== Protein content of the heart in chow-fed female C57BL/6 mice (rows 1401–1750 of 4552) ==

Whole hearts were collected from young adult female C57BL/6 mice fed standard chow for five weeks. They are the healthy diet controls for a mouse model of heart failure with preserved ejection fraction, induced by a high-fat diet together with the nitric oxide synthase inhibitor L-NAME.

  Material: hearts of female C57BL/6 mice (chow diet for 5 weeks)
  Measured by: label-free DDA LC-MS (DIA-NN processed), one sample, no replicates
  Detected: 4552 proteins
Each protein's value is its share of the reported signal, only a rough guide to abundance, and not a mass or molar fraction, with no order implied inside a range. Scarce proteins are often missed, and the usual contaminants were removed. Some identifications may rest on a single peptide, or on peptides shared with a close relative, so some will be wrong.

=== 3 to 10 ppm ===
  Abca2
  Acacb
  Adprh
  Alpl
  Anpep
  Ap2b1
  Ap2m1
  Arf4/Arf5/Arf1/…
  Arpc3
  Camk1
  Cavin3
  Cdh5
  Cisd3
  Clic5
  Coa3
  Col5a2
  Cops2
  Crk
  Cuta
  Czib
  Dctn1
  Dhodh
  Dlg1
  Dnajc8
  Dpp3
  Ecsit
  Eif3f
  Eml1
  Ensa
  Epb41l2
  Fabp1
  Fadd
  Fbln5
  Gadd45gip1
  Ggct
  Glul
  Gmpr2/Gmpr
  Grn
  Guk1
  Hmga1
  Hmgb3
  Hmox2
  Hp1bp3
  Hspa1l
  Itga6
  Itgb6
  Lmcd1
  Lrba
  Ltbp4
  Lyrm9
  Map2k1
  Mapk1
  Mettl8
  Micos10
  Mrpl19
  Mrpl46
  Msi2
  Napa
  Naprt
  Nlrx1
  Npepl1
  Nufip2
  Osbp
  Pabpc1
  Pak2
  Pdpr
  Phyhip
  Picalm
  Por
  Ppp1r12c
  Ppp1r14c
  Ppp3r1
  Prkacb/Prkaca
  Psma4
  Psmd12
  Psmd5
  Rab33b
  Rhot1
  Rilp
  Rpl13
  Rpl19
  Rpl22
  Ryr1/Ryr2
  Sacm1l
  Sec23a
  Snd1
  Srsf7
  Ssb
  Stoml2
  Svil
  Tmlhe
  Tollip
  Ttc19
  Usp15
  Vtn
  Ybx1

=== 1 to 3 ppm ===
  Aars1
  Abcb10
  Abcb7
  Abcd3
  Abtb1
  Acin1
  Acly
  Actr1a/Actr1b
  Aga
  Agpat3
  Agrn
  Aldh1a7/Aldh1a1
  Aldh7a1
  Aldh9a1
  Alyref/Alyref2
  Ampd3
  Anxa4/Anxa6
  Ap1b1
  Apex1
  Apmap
  Arl8a/Arl8b
  Arpc2
  Arpin
  Atad3a
  Atp6v1b2
  Atp6v1g1
  Atpaf2
  B2m
  Bri3bp
  C4b
  Cap1
  Capg
  Capn1
  Cbr2
  Cbx3
  Ccdc51
  Cd151
  Cd200
  Cdnf
  Cds2
  Clpx
  Cmc1
  Cnn3
  Col4a2
  Copb1
  Copb2
  Cops7a
  Cpn2
  Cpped1
  Cpt1a/Cpt1b
  Crkl
  Csnk2a1
  Ctbp1
  Cyb5r1
  Cyrib
  Dcps
  Ddost
  Dek
  Dennd5a
  Dnajc28
  Dnm2
  Echdc2
  Ecpas
  Eif2s2
  Eif3g
  Eif3l
  Eif4g2
  Elavl1
  Ephx1
  Erp44
  Ewsr1
  Fam234a
  Farsb
  Flot2
  Ganab
  Gfm2
  Ghitm
  Gls
  Gna12/Gna13
  Gng12
  Gng5
  Golga4
  Gprasp1
  Gpx3
  Grin3b
  Gsr
  Gss
  Gsta3
  H1-1
  H2-D1/H2-L
  H2-Q10
  Hars2/Hars1
  Hdgfl3
  Hdhd5
  Hk3/Hk1/Hk2
  Hmgcll1/Hmgcl
  Hmgn5
  Hnmt
  Hnrnpa0
  Hook3
  Igbp1
  Ipo7
  Isca1
  Isyna1
  Itih1
  Itih2
  Kif5a/Kif5b/Kif5c
  Lactb2
  Lama4
  Lars2
  Lims1
  Lman1
  Lpp
  Lsm3
  Ly6c2/Ly6c1
  Macroh2a2/Macroh2a1
  Mapk3
  Mat2a
  Mbnl2/Mbnl1
  Mcat
  Mfap5
  Mff
  Mipep
  Mri1
  Mrpl17
  Mrpl38
  Mrpl39
  Mrpl4
  Mrpl50
  Mrpl58
  Mrpl9
  Mrps23
  Mrps27
  Mrps28
  Mrps9
  mt-Co3
  mt-Nd2
  Mtarc2
  Mtch1
  Mterf2
  Mustn1
  Myl6b/Myl6
  Myl9
  Myo1c
  Nae1
  Nagk
  Nans
  Nars1
  Ndrg1
  Ndufaf5
  Nedd4
  Nmt1
  Nnt
  Npc2
  Nubpl
  Nudt3
  Nudt6
  Nudt9
  Oas2
  Opa3
  Otud6b
  Pam
  Pcnp
  Pdxk
  Pepd
  Pex14
  Pgrmc1
  Phyh
  Pithd1
  Pitpna
  Polr3g/Gpd1l
  Pon1
  Popdc2
  Ppm1g
  Ppp1ca
  Ppp1r13l
  Ppp5c
  Ppp6r3
  Ppt1
  Pptc7
  Prxl2a
  Psma2
  Psmb3
  Psmb7
  Psme3
  Ptcd3
  Ptpa
  Ptrh2
  Rab11fip5
  Rab13/Rab10
  Rab2a
  Rab3a
  Rab5c/Rab5b/Rab5a
  Rab6a
  Rala/Ralb
  Rbm38/Rbm24
  Rbp1
  Rbpms2/Rbpms
  Rexo2
  Rhot2
  Rpl10
  Rpl13a
  Rpl14
  Rpl23
  Rpl24
  Rpl27
  Rpl9
  Rps11
  Rps26
  Rras2/Rras
  S100a4
  Safb2/Safb
  Sar1a
  Sdhaf2
  Serhl
  Serpina1e
  Serping1
  Sh3glb2
  Slc12a7
  Slc16a7
  Slc25a31
  Smtn
  Sra1
  Srsf2
  Sugt1
  Supv3l1
  Sync
  Synj2bp
  Tacc2
  Thtpa
  Tigar
  Timm10b
  Timm21
  Timmdc1
  Tiprl
  Tjp1
  Tomm40
  Triap1
  Tsn
  Tsr2
  Ube2r2
  Ubl5
  Ubqln4
  Ubxn1
  Ufc1
  Uros
  Uso1
  Vamp2/Vamp3
  Vars1
  Vps26a
  Wasf2
  Xpnpep1
  Xpo1
  Ykt6